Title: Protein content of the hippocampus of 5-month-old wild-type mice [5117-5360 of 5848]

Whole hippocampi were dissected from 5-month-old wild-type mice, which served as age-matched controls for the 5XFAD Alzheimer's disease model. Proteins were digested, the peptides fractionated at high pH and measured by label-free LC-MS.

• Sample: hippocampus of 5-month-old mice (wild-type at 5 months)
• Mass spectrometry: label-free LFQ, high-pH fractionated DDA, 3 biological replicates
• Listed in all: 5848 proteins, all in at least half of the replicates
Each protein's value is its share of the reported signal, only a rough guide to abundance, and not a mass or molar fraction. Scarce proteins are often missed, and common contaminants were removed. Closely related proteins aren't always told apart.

Rank	Gene name	Share (ppm)
5117	Pde8b	1.6
5118	Thnsl2	1.6
5119	Elmod2	1.6
5120	Pbx1/Pbx3	1.6
5121	Sst	1.6
5122	Actl6a	1.6
5123	Lmcd1	1.6
5124	Dpy30	1.6
5125	Cyp7b1	1.6
5126	S100a10	1.6
5127	Wwp2	1.6
5128	Pogz	1.6
5129	Sap30bp	1.6
5130	Vps9d1	1.6
5131	Pdf	1.6
5132	Lgals3bp	1.6
5133	Inpp5k	1.6
5134	Cul9	1.6
5135	Rbbp5	1.6
5136	Lzts1	1.6
5137	Gjc2	1.6
5138	Pcdh17	1.6
5139	Sec24d	1.6
5140	Phf6	1.6
5141	Tpmt	1.6
5142	Cxadr	1.6
5143	Thyn1	1.5
5144	Mrpl51	1.5
5145	Urm1	1.5
5146	Psmg3	1.5
5147	Kank2	1.5
5148	Slc29a1	1.5
5149	Ipo13	1.5
5150	Plppr3	1.5
5151	P2rx7	1.5
5152	Cnot2	1.5
5153	Slc25a29	1.5
5154	Naa20	1.5
5155	Nup85	1.5
5156	Mtpap	1.5
5157	B4galnt1	1.5
5158	Col12a1	1.5
5159	Gorasp1	1.5
5160	Vps37c	1.5
5161	Jam2	1.5
5162	Xpo6	1.5
5163	Cd2ap	1.5
5164	Cwf19l1	1.5
5165	Itgb5	1.5
5166	Pdlim1	1.5
5167	Mapk14	1.5
5168	Mxra7	1.5
5169	Tmem245	1.5
5170	Irf2bp2	1.5
5171	Xab2	1.5
5172	Gfm2	1.5
5173	Slc35f1	1.5
5174	Cers2	1.5
5175	Rpa3	1.5
5176	Tex264	1.5
5177	Nr2f2	1.5
5178	Lysmd1	1.5
5179	Ece1	1.5
5180	Zfpl1	1.5
5181	Uck2	1.4
5182	Rnf112	1.4
5183	Cers6	1.4
5184	Syt6	1.4
5185	Tatdn1	1.4
5186	Mtr	1.4
5187	Cpne8	1.4
5188	Acvr1	1.4
5189	Pwp1	1.4
5190	Rbm19	1.4
5191	Nanp	1.4
5192	Champ1	1.4
5193	Man1c1	1.4
5194	Mdc1	1.4
5195	Dph7	1.4
5196	Mier1	1.4
5197	Ctc1	1.4
5198	Mlkl	1.4
5199	Smarcd2	1.4
5200	Txndc15	1.4
5201	Wls	1.4
5202	Kcnj11	1.4
5203	Foxred1	1.4
5204	Tmem70	1.4
5205	Pold1	1.4
5206	Rnf2	1.4
5207	Mrps6	1.4
5208	Enpp4	1.4
5209	Coil	1.4
5210	Rnf25	1.4
5211	Grin3a	1.4
5212	Pdzd11	1.4
5213	Sts	1.4
5214	Rtn2	1.4
5215	Sec61a2	1.4
5216	Irag2	1.4
5217	Scn3b	1.4
5218	Slitrk3	1.4
5219	Tspan9	1.4
5220	Lrrfip1	1.4
5221	Chn2	1.4
5222	Col1a2	1.4
5223	Mrps11	1.4
5224	Celf5	1.4
5225	Ppp1r14b	1.4
5226	Spata2	1.4
5227	Custos	1.4
5228	Terf2	1.4
5229	Palld	1.4
5230	Slc18a3	1.4
5231	Elac2	1.4
5232	Znf428	1.4
5233	Pxn	1.4
5234	Klhl9	1.4
5235	Eepd1	1.4
5236	Exosc2	1.4
5237	Smarcal1	1.4
5238	Ezh2	1.4
5239	Col1a1	1.4
5240	Rnf121	1.3
5241	Dhx33	1.3
5242	Tmem259	1.3
5243	Sybu	1.3
5244	Srbd1	1.3
5245	Notch2	1.3
5246	Otulin	1.3
5247	Csmd1	1.3
5248	Msmo1	1.3
5249	Ikbip	1.3
5250	Aar2	1.3
5251	Panx2	1.3
5252	Grsf1	1.3
5253	Hirip3	1.3
5254	Pofut1	1.3
5255	Dcun1d3	1.3
5256	Pcbd2	1.3
5257	Rrp12	1.3
5258	Retreg3	1.3
5259	Senp3	1.3
5260	Atg13	1.3
5261	Lgals8	1.3
5262	Ankrd34b	1.3
5263	Nprl3	1.3
5264	Sh3rf1	1.3
5265	Kctd6	1.3
5266	Rufy2	1.3
5267	Msh6	1.3
5268	Zfyve9	1.3
5269	Cpq	1.3
5270	Wtap	1.3
5271	Lrrtm3	1.3
5272	Phf14	1.3
5273	Gabrd	1.3
5274	Nubp2	1.3
5275	Vps37a	1.3
5276	Morf4l1	1.3
5277	Ccdc85b	1.3
5278	Sympk	1.3
5279	Ca5b	1.2
5280	Ipcef1	1.2
5281	Tbc1d23	1.2
5282	Pank1	1.2
5283	Rfc2	1.2
5284	Engase	1.2
5285	Ash2l	1.2
5286	Scd2/Scd3	1.2
5287	Gga2	1.2
5288	Tor3a	1.2
5289	Fbxo44	1.2
5290	Sbno1	1.2
5291	Arhgef26	1.2
5292	Rmnd5a	1.2
5293	Dmap1	1.2
5294	Ints4	1.2
5295	Mad1l1	1.2
5296	Prpf38b	1.2
5297	Bub1b	1.2
5298	Guf1	1.2
5299	Lrfn4	1.2
5300	Tpgs1	1.2
5301	Soat1	1.2
5302	Prkab1	1.2
5303	Hecw1	1.2
5304	Prorp	1.2
5305	Sdsl	1.2
5306	Lias	1.2
5307	Tbc1d7	1.2
5308	Spred2	1.2
5309	Cstf1	1.2
5310	Spns1	1.2
5311	Brd4	1.2
5312	Tm2d2	1.2
5313	Dennd4c	1.2
5314	Exosc9	1.2
5315	Ctdp1	1.2
5316	Hhatl	1.2
5317	Snx13	1.2
5318	Gtf3c4	1.2
5319	Stag1	1.2
5320	Ifi202	1.2
5321	Dvl1	1.2
5322	Dusp23	1.2
5323	Rbm42	1.2
5324	Ppp1r16a	1.2
5325	Foxk1	1.2
5326	Cep41	1.2
5327	Ppp1r10	1.2
5328	Bace1	1.2
5329	Yod1	1.2
5330	Tfip11	1.2
5331	Tpx2	1.2
5332	Htr1a	1.2
5333	Rpe	1.1
5334	Nptx2	1.1
5335	Nabp2	1.1
5336	Gtse1	1.1
5337	Dohh	1.1
5338	Brap	1.1
5339	Gal3st3	1.1
5340	Slc25a35	1.1
5341	Meak7	1.1
5342	Echdc2	1.1
5343	Bmp2k	1.1
5344	Abcc1	1.1
5345	S100a11	1.1
5346	Klhl3	1.1
5347	Smpdl3b	1.1
5348	Creg1	1.1
5349	Spock1	1.1
5350	Srek1	1.1
5351	Abi3	1.1
5352	Pycard	1.1
5353	Rcan2	1.1
5354	Ano8	1.1
5355	Bag2	1.1
5356	Rrm2	1.1
5357	Trmt10c	1.1
5358	Htatip2	1.1
5359	Mroh1	1.1
5360	Shf	1.1